Protein composition of polysomes from human Huh7 hepatoma cells (1 to 221 of 1108)

Polysomes are mRNAs carrying several translating ribosomes at once. They were separated from lysates of uninfected human Huh7 hepatoma cells and their protein content was profiled by label-free mass spectrometry. These uninfected cells are the reference for the poliovirus-, Zika virus- and dengue virus-infected cells in the same series.

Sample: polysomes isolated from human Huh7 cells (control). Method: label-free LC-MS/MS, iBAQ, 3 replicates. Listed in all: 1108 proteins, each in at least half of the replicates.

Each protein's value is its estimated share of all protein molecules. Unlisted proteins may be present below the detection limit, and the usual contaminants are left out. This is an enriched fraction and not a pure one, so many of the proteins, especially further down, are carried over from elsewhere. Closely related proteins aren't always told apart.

1. RPLP1 – Large ribosomal subunit protein P1  2.5%
2. RPL7 – Large ribosomal subunit protein uL30  2.4%, usual location: cytoplasm
3. RPLP2 – Large ribosomal subunit protein P2  2.3%
4. RPS14 – Small ribosomal subunit protein uS11  2.2%, usual location: cytoplasm and nucleus
5. VIM – Vimentin  2.1%, usual location: cytoplasm and cytoskeleton
6. RPS29 – Small ribosomal subunit protein uS14  2.1%, usual location: cytoplasm and cytosol
7. RPS12 – Small ribosomal subunit protein eS12  2%, usual location: cytoplasm and nucleus
8. RPL30 – Large ribosomal subunit protein eL30  2%, usual location: cytoplasm
9. RPL13 – Large ribosomal subunit protein eL13  1.8%, usual location: cytoplasm
10. RPL10 – Large ribosomal subunit protein uL16  1.8%, usual location: cytoplasm
11. NPM1 – Nucleophosmin  1.7%, usual location: nucleus and nucleolus
12. RPL36AL – Ribosomal protein eL42-like  1.6%, usual location: cytoplasm
13. RPS8 – Small ribosomal subunit protein eS8  1.6%, usual location: cytoplasm and membrane
14. RPL19 – Large ribosomal subunit protein eL19  1.5%, usual location: cytoplasm
15. RPS23 – Small ribosomal subunit protein uS12  1.5%, usual location: cytoplasm and cytosol
16. RPL7A – Large ribosomal subunit protein eL8  1.5%, usual location: cytoplasm
17. RPL23A – Large ribosomal subunit protein uL23  1.4%, usual location: cytoplasm and nucleus
18. RPL22 – Large ribosomal subunit protein eL22  1.4%, usual location: cytoplasm
19. RPL32 – Large ribosomal subunit protein eL32  1.4%, usual location: cytoplasm
20. RPL11 – Large ribosomal subunit protein uL5  1.3%, usual location: nucleus and nucleolus
21. RPS27 – Small ribosomal subunit protein eS27  1.3%, usual location: cytoplasm and nucleus
22. RPL29 – Large ribosomal subunit protein eL29  1.3%, usual location: cytoplasm
23. RPS5 – Small ribosomal subunit protein uS7  1.2%, usual location: cytoplasm and nucleus
24. RPL8 – Large ribosomal subunit protein uL2  1.2%, usual location: cytoplasm
25. RPS18 – Small ribosomal subunit protein uS13  1.2%, usual location: cytoplasm
26. RPL26 – Large ribosomal subunit protein uL24  1.2%, usual location: cytoplasm
27. RPL28 – Large ribosomal subunit protein eL28  1.2%, usual location: cytoplasm
28. RPL21 – Large ribosomal subunit protein eL21  1.2%, usual location: cytoplasm and cytosol
29. RPL34 – Large ribosomal subunit protein eL34  1.2%, usual location: cytoplasm and cytosol
30. RPS3A – Small ribosomal subunit protein eS1  1.2%, usual location: cytoplasm and nucleus
31. RPS17 – Small ribosomal subunit protein eS17  1.1%, usual location: cytoplasm and nucleus
32. RPS11 – Small ribosomal subunit protein uS17  1%, usual location: cytoplasm and nucleus
33. RPS25 – Small ribosomal subunit protein eS25  1%, usual location: cytoplasm
34. TUBA1B – Tubulin alpha-1B chain  1%, usual location: cytoplasm and cytoskeleton
35. RPSA – Small ribosomal subunit protein uS2  1%, usual location: cell membrane and cytoplasm
36. RPS28 – Small ribosomal subunit protein eS28  0.97%, usual location: cytoplasm and cytosol
37. RPL23 – Large ribosomal subunit protein uL14  0.95%, usual location: cytoplasm
38. RPL5 – Large ribosomal subunit protein uL18  0.94%, usual location: cytoplasm and nucleus
39. RPS21 – Small ribosomal subunit protein eS21  0.91%, usual location: cytoplasm and cytosol
40. RPL6 – Large ribosomal subunit protein eL6  0.9%, usual location: cytoplasm and cytosol
41. RPS9 – Small ribosomal subunit protein uS4  0.88%, usual location: cytoplasm and nucleus
42. RPS6 – Small ribosomal subunit protein eS6  0.87%, usual location: cytoplasm and nucleus
43. RPL14 – Large ribosomal subunit protein eL14  0.86%, usual location: cytoplasm
44. RPL38 – Large ribosomal subunit protein eL38  0.85%, usual location: cytoplasm
45. RPL15 – Large ribosomal subunit protein eL15  0.85%, usual location: cytoplasm
46. RPL27A – Large ribosomal subunit protein uL15  0.84%, usual location: cytoplasm
47. RPS3 – Small ribosomal subunit protein uS3  0.81%, usual location: cytoplasm and nucleus
48. RPL18A – Large ribosomal subunit protein eL20  0.79%, usual location: cytoplasm
49. RPLP0 – Large ribosomal subunit protein uL10  0.76%, usual location: nucleus and cytoplasm
50. RPL36 – Large ribosomal subunit protein eL36  0.75%, usual location: cytoplasm and cytosol
51. RPL3 – Large ribosomal subunit protein uL3  0.74%, usual location: nucleus and nucleolus
52. RACK1 – Small ribosomal subunit protein RACK1  0.73%, usual location: cell membrane and cytoplasm
53. RPL13A – Large ribosomal subunit protein uL13  0.73%, usual location: cytoplasm
54. RPL27 – Large ribosomal subunit protein eL27  0.72%, usual location: cytoplasm and cytosol
55. RPS19 – Small ribosomal subunit protein eS19  0.72%, usual location: cytoplasm and nucleus
56. RPL35 – Large ribosomal subunit protein uL29  0.69%, usual location: cytoplasm
57. TUBB4B – Tubulin beta-4B chain  0.65%, usual location: cytoplasm and cytoskeleton
58. RPL17 – Large ribosomal subunit protein uL22  0.64%, usual location: cytoplasm
59. RPL37A – Large ribosomal subunit protein eL43  0.62%, usual location: cytoplasm
60. SERBP1 – SERPINE1 mRNA-binding protein 1  0.61%, usual location: cytoplasm and nucleus
61. RPS20 – Small ribosomal subunit protein uS10  0.6%, usual location: cytoplasm
62. RPL10A – Large ribosomal subunit protein uL1  0.59%, usual location: cytoplasm
63. RPL9 – Large ribosomal subunit protein uL6  0.58%, usual location: cytoplasm
64. RPS26/RPS26P11 – Small ribosomal subunit protein eS26  0.57%, usual location: cytoplasm and cytosol
65. RPS2 – Small ribosomal subunit protein uS5  0.57%, usual location: cytoplasm and nucleus
66. RPS13 – Small ribosomal subunit protein uS15  0.54%, usual location: cytoplasm and nucleus
67. RPS24 – Small ribosomal subunit protein eS24  0.53%, usual location: cytoplasm and nucleus
68. RPS15A – Small ribosomal subunit protein uS8  0.53%, usual location: cytoplasm and nucleus
69. YBX1 – Y-box-binding protein 1  0.5%, usual location: cytoplasm and nucleus
70. RPS7 – Small ribosomal subunit protein eS7  0.5%, usual location: cytoplasm and cytoskeleton
71. RPL24 – Large ribosomal subunit protein eL24  0.47%, usual location: cytoplasm
72. RPS16 – Small ribosomal subunit protein uS9  0.46%, usual location: cytoplasm and nucleus
73. RPL39P5/RPL39 – Putative ribosomal protein eL39-like 5  0.44%
74. RPS27A – Ubiquitin-ribosomal protein eS31 fusion protein  0.43%, usual location: cytoplasm and nucleus
75. EEF1A1/EEF1A1P5 – Elongation factor 1-alpha 1  0.4%, usual location: cytoplasm and nucleus
76. RPL18 – Large ribosomal subunit protein eL18  0.4%, usual location: cytoplasm and cytosol
77. PABPC1 – Polyadenylate-binding protein 1  0.39%, usual location: cytoplasm and stress granule
78. RPL31 – Large ribosomal subunit protein eL31  0.39%, usual location: cytoplasm
79. HSPA8 – Heat shock cognate 71 kDa protein  0.37%, usual location: cytoplasm and melanosome
80. RPL4 – Large ribosomal subunit protein uL4  0.35%, usual location: cytoplasm
81. RPL35A – Large ribosomal subunit protein eL33  0.33%, usual location: cytoplasm
82. IGF2BP1 – Insulin-like growth factor 2 mRNA-binding protein 1  0.32%, usual location: nucleus and cytoplasm
83. RPS15 – Small ribosomal subunit protein uS19  0.32%, usual location: cytoplasm
84. NCL – Nucleolin  0.31%, usual location: nucleus and nucleolus
85. EIF5A/EIF5AL1 – Eukaryotic translation initiation factor 5A-1  0.29%, usual location: cytoplasm and nucleus
86. RPS10 – Small ribosomal subunit protein eS10  0.26%, usual location: cytoplasm and nucleus
87. HNRNPC – Heterogeneous nuclear ribonucleoproteins C1/C2  0.24%, usual location: nucleus
88. KCNJ2/PFN3 – Inward rectifier potassium channel 2  0.22%, usual location: cell membrane and sarcolemma
89. SLC25A3/MAT1A – Solute carrier family 25 member 3  0.21%, usual location: mitochondrion
90. ESD – S-formylglutathione hydrolase  0.19%, usual location: cytoplasm and cytoplasmic vesicle
91. RPL12 – Large ribosomal subunit protein uL11  0.19%, usual location: cytoplasm
92. PHB2 – Prohibitin-2  0.19%, usual location: mitochondrion and cytoplasm
93. SLC25A5 – ADP/ATP translocase 2  0.17%, usual location: mitochondrion and membrane
94. FAU – Ubiquitin-like FUBI-ribosomal protein eS30 fusion protein  0.15%, usual location: cytoplasm and nucleus
95. UBA52/UBC – Ubiquitin-ribosomal protein eL40 fusion protein  0.15%, usual location: cytoplasm and nucleus
96. HSPA5 – Endoplasmic reticulum chaperone BiP  0.15%, usual location: endoplasmic reticulum and melanosome
97. ANXA2/ANXA2P2 – Annexin A2  0.15%, usual location: secreted and extracellular space
98. PHB1 – Prohibitin 1  0.14%, usual location: mitochondrion and nucleus
99. RRBP1 – Ribosome-binding protein 1  0.12%, usual location: endoplasmic reticulum
100. HIGD1A/CLEC11A – HIG1 domain family member 1A, mitochondrial  0.11%, usual location: mitochondrion
101. ATAD3A – ATPase family AAA domain-containing protein 3A  0.11%, usual location: mitochondrion
102. PA2G4 – Proliferation-associated protein 2G4  0.1%, usual location: cytoplasm and nucleus
103. BAG2 – BAG family molecular chaperone regulator 2  0.1%
104. CLTA – Clathrin light chain A  0.1%, usual location: cytoplasmic vesicle membrane and membrane
105. TUBB – Tubulin beta chain  0.098%, usual location: cytoplasm and cytoskeleton
106. SPATS2L – SPATS2-like protein  0.097%, usual location: cytoplasm and nucleus
107. S100P – Protein S100-P  0.093%, usual location: nucleus and cytoplasm
108. HSP90AB1 – Heat shock protein HSP 90-beta  0.093%, usual location: cytoplasm and melanosome
109. SMN1 – Survival motor neuron protein  0.088%, usual location: nucleus and gem
110. SRP14 – Signal recognition particle 14 kDa protein  0.087%, usual location: cytoplasm
111. TUBB2B – Tubulin beta-2B chain  0.085%, usual location: cytoplasm and cytoskeleton
112. RPL36A – Large ribosomal subunit protein eL42  0.081%, usual location: cytoplasm
113. KRT19 – Keratin, type I cytoskeletal 19  0.08%
114. COPE – Coatomer subunit epsilon  0.077%, usual location: cytoplasm and Golgi
115. CDK1 – Cyclin-dependent kinase 1  0.077%, usual location: nucleus and cytoplasm
116. ABCD3 – ATP-binding cassette sub-family D member 3  0.076%, usual location: peroxisome
117. SERPINH1 – Serpin H1  0.07%, usual location: endoplasmic reticulum
118. TUBB8 – Tubulin beta-8 chain  0.068%, usual location: cytoplasm and cytoskeleton
119. PABPC4 – Polyadenylate-binding protein 4  0.066%, usual location: cytoplasm
120. EIF6 – Eukaryotic translation initiation factor 6  0.064%, usual location: cytoplasm and nucleus
121. LIN28B – Protein lin-28 homolog B  0.064%, usual location: nucleus and nucleolus
122. PRDX1 – Peroxiredoxin-1  0.063%, usual location: cytoplasm and melanosome
123. SNRPD1 – Small nuclear ribonucleoprotein Sm D1  0.061%, usual location: cytoplasm and cytosol
124. ERH – Enhancer of rudimentary homolog  0.059%, usual location: nucleus
125. HSPB1 – Heat shock protein beta-1  0.057%, usual location: cytoplasm and nucleus
126. ILF2 – Interleukin enhancer-binding factor 2  0.055%, usual location: nucleus and nucleolus
127. ERLIN2 – Erlin-2  0.053%, usual location: endoplasmic reticulum
128. TUBA1C – Tubulin alpha-1C chain  0.052%, usual location: cytoplasm and cytoskeleton
129. ALYREF – THO complex subunit 4  0.051%, usual location: nucleus and cytoplasm
130. DHCR7 – 7-dehydrocholesterol reductase  0.05%, usual location: endoplasmic reticulum
131. NES – Nestin  0.05%
132. DDX39B – Spliceosome RNA helicase DDX39B  0.05%, usual location: nucleus and cytoplasm
133. SURF4 – Surfeit locus protein 4  0.049%, usual location: endoplasmic reticulum and Golgi
134. HACD3 – Very-long-chain (3R)-3-hydroxyacyl-CoA dehydratase 3  0.049%, usual location: endoplasmic reticulum
135. H1-4/H1-3 – Histone H1.4  0.048%, usual location: nucleus and chromosome
136. L1RE1 – LINE-1 retrotransposable element ORF1 protein  0.048%, usual location: nucleus and nucleolus
137. RPN2 – Dolichyl-diphosphooligosaccharide--protein glycosyltransferase subunit 2  0.047%, usual location: endoplasmic reticulum
138. PRKDC – DNA-dependent protein kinase catalytic subunit  0.047%, usual location: nucleus and nucleolus
139. SNRPD3 – Small nuclear ribonucleoprotein Sm D3  0.044%, usual location: cytoplasm and cytosol
140. TUBB6 – Tubulin beta-6 chain  0.044%, usual location: cytoplasm and cytoskeleton
141. STAU1 – Double-stranded RNA-binding protein Staufen homolog 1  0.042%, usual location: cytoplasm and rough endoplasmic reticulum
142. ANXA1 – Annexin A1  0.041%, usual location: nucleus and cytoplasm
143. DNAJB2/ATP5F1A – DnaJ homolog subfamily B member 2  0.041%, usual location: cytoplasm and nucleus
144. SLC25A6 – ADP/ATP translocase 3  0.041%, usual location: mitochondrion and membrane
145. HSPA1B/HSPA1A – Heat shock 70 kDa protein 1B  0.04%, usual location: cytoplasm and cytoskeleton
146. SRP9 – Signal recognition particle 9 kDa protein  0.04%, usual location: cytoplasm
147. H2BC4/H2BC15/H2BC18/… – Histone H2B type 1-C/E/F/G/I  0.039%, usual location: nucleus and chromosome
148. HNRNPM – Heterogeneous nuclear ribonucleoprotein M  0.039%, usual location: nucleus and nucleolus
149. HNRNPH1 – Heterogeneous nuclear ribonucleoprotein H  0.038%, usual location: nucleus and nucleoplasm
150. HSPE1-MOB4 – 10 kDa heat shock protein, mitochondrial  0.036%
151. DDX5 – Probable ATP-dependent RNA helicase DDX5  0.036%, usual location: nucleus and nucleolus
152. PRPF19 – Pre-mRNA-processing factor 19  0.035%, usual location: nucleus and nucleoplasm
153. CD3D – T-cell surface glycoprotein CD3 delta chain  0.033%, usual location: cell membrane
154. VDAC1 – Non-selective voltage-gated ion channel VDAC1  0.032%, usual location: mitochondrion and cell membrane
155. MYL6 – Myosin light polypeptide 6  0.032%
156. VDAC2 – Non-selective voltage-gated ion channel VDAC2  0.031%, usual location: mitochondrion and membrane
157. SNRPF – Small nuclear ribonucleoprotein F  0.031%, usual location: cytoplasm and cytosol
158. HSP90B1 – Endoplasmin  0.031%, usual location: endoplasmic reticulum and sarcoplasmic reticulum lumen
159. RBM8A – RNA-binding protein 8A  0.03%, usual location: nucleus and cytoplasm
160. EIF4A1 – Eukaryotic initiation factor 4A-I  0.03%, usual location: cytoplasm and perinuclear region
161. MYO1B – Unconventional myosin-Ib  0.029%
162. RPN1 – Dolichyl-diphosphooligosaccharide--protein glycosyltransferase subunit 1  0.029%, usual location: endoplasmic reticulum and melanosome
163. MSMO1 – Methylsterol monooxygenase 1  0.029%, usual location: endoplasmic reticulum
164. AKR1C1 – Aldo-keto reductase family 1 member C1  0.029%, usual location: cytoplasm and cytosol
165. PRKRA – Interferon-inducible double-stranded RNA-dependent protein kinase activator A  0.028%, usual location: cytoplasm and perinuclear region
166. MAGEB2 – Melanoma-associated antigen B2  0.028%
167. TOP1 – DNA topoisomerase 1  0.028%, usual location: nucleus and nucleolus
168. DDX21 – Nucleolar RNA helicase 2  0.027%, usual location: nucleus and nucleolus
169. COPB2 – Coatomer subunit beta'  0.026%, usual location: cytoplasm and cytosol
170. SLC25A13 – Electrogenic aspartate/glutamate antiporter SLC25A13, mitochondrial  0.026%, usual location: mitochondrion
171. UPF1 – Regulator of nonsense transcripts 1  0.026%, usual location: cytoplasm and p-body
172. B4DLN1 – Mitochondrial dicarboxylate carrier  0.025%
173. RBM14 – RNA-binding protein 14  0.025%, usual location: nucleus and nucleolus
174. P4HB – Protein disulfide-isomerase  0.025%, usual location: endoplasmic reticulum and melanosome
175. ILF3 – Interleukin enhancer-binding factor 3  0.025%, usual location: nucleus and nucleolus
176. VDAC3 – Non-selective voltage-gated ion channel VDAC3  0.025%, usual location: mitochondrion and membrane
177. BLVRA – Biliverdin reductase A  0.025%, usual location: cytoplasm and cytosol
178. SSR4 – Translocon-associated protein subunit delta  0.024%, usual location: endoplasmic reticulum
179. ATP5MF/BID – ATP synthase F(0) complex subunit f, mitochondrial  0.024%, usual location: mitochondrion
180. HSP90AA1 – Heat shock protein HSP 90-alpha  0.024%, usual location: nucleus and cytoplasm
181. PLEC – Plectin  0.024%, usual location: cytoplasm and cytoskeleton
182. EIF3B – Eukaryotic translation initiation factor 3 subunit B  0.024%, usual location: cytoplasm and stress granule
183. EIF3I – Eukaryotic translation initiation factor 3 subunit I  0.023%, usual location: cytoplasm
184. IGF2BP3 – Insulin-like growth factor 2 mRNA-binding protein 3  0.023%, usual location: nucleus and cytoplasm
185. EIF3D – Eukaryotic translation initiation factor 3 subunit D  0.023%, usual location: cytoplasm
186. CFL1 – Cofilin-1  0.023%, usual location: nucleus and cytoplasm
187. STOM – Stomatin  0.023%, usual location: cell membrane and cytoplasm
188. NAP1L1 – Nucleosome assembly protein 1-like 1  0.022%, usual location: nucleus and melanosome
189. SNRPD2 – Small nuclear ribonucleoprotein Sm D2  0.022%, usual location: cytoplasm and cytosol
190. COPA – Coatomer subunit alpha  0.022%, usual location: cytoplasm and Golgi
191. CHTOP – Chromatin target of PRMT1 protein  0.021%, usual location: nucleus and nucleolus
192. STBD1 – Starch-binding domain-containing protein 1  0.021%, usual location: preautophagosomal structure membrane and endoplasmic reticulum
193. MTX2 – Metaxin-2  0.021%, usual location: mitochondrion
194. GGA1/STOML2 – ADP-ribosylation factor-binding protein GGA1  0.021%, usual location: Golgi and endosome membrane
195. CHLSN – Protein cholesin  0.021%, usual location: secreted
196. MT1G – Metallothionein-1G  0.021%
197. RALY – RNA-binding protein Raly  0.021%, usual location: nucleus
198. SQSTM1 – Sequestosome-1  0.021%, usual location: cytoplasmic vesicle and autophagosome
199. DNAJA1 – DnaJ homolog subfamily A member 1  0.02%, usual location: membrane and cytoplasm
200. P4HA1 – Prolyl 4-hydroxylase subunit alpha-1  0.02%, usual location: endoplasmic reticulum
201. SND1 – Staphylococcal nuclease domain-containing protein 1  0.02%, usual location: cytoplasm and nucleus
202. PPIA – Peptidyl-prolyl cis-trans isomerase A  0.019%, usual location: cytoplasm and secreted
203. HNRNPD – Heterogeneous nuclear ribonucleoprotein D0  0.019%, usual location: nucleus and cytoplasm
204. BRIX1 – Ribosome biogenesis protein BRX1 homolog  0.019%, usual location: nucleus and nucleolus
205. DDOST – Dolichyl-diphosphooligosaccharide--protein glycosyltransferase 48 kDa subunit  0.018%, usual location: endoplasmic reticulum
206. SEC61A1 – Protein transport protein Sec61 subunit alpha isoform 1  0.018%, usual location: endoplasmic reticulum
207. HNRNPA1/HNRNPA1L2 – Heterogeneous nuclear ribonucleoprotein A1  0.018%, usual location: nucleus and cytoplasm
208. CSNK2A1/CSNK2A3 – Casein kinase II subunit alpha  0.018%, usual location: nucleus
209. S100A11 – Protein S100-A11  0.018%, usual location: cytoplasm and nucleus
210. DHX9 – ATP-dependent RNA helicase A  0.018%, usual location: nucleus and nucleoplasm
211. EIF4A3 – Eukaryotic initiation factor 4A-III  0.017%, usual location: nucleus and cytoplasm
212. NACA – Nascent polypeptide-associated complex subunit alpha, muscle-specific form  0.017%, usual location: cytoplasm and nucleus
213. LYAR – Cell growth-regulating nucleolar protein  0.017%, usual location: nucleus and nucleolus
214. DHCR24 – Delta(24)-sterol reductase  0.017%, usual location: endoplasmic reticulum and Golgi
215. ANXA5 – Annexin A5  0.017%
216. SEC61B – Protein transport protein Sec61 subunit beta  0.017%, usual location: endoplasmic reticulum
217. SNRPE – Small nuclear ribonucleoprotein E  0.017%, usual location: cytoplasm and cytosol
218. DNAJA2 – DnaJ homolog subfamily A member 2  0.016%, usual location: membrane
219. PFN1 – Profilin-1  0.016%, usual location: cytoplasm and cytoskeleton
220. PKM – Pyruvate kinase PKM  0.016%, usual location: cytoplasm and nucleus
221. TECR – Very-long-chain enoyl-CoA reductase  0.016%, usual location: endoplasmic reticulum

Large and small ribosomal subunit proteins fill almost the entire top of the list, including the stalk proteins P1 and P2, as expected for a polysome fraction. Nucleophosmin, vimentin and alpha-tubulin also rank high and probably co-sediment with the heavy material rather than belong to translating ribosomes. Translation initiation factors such as eIF3B are present but far less abundant.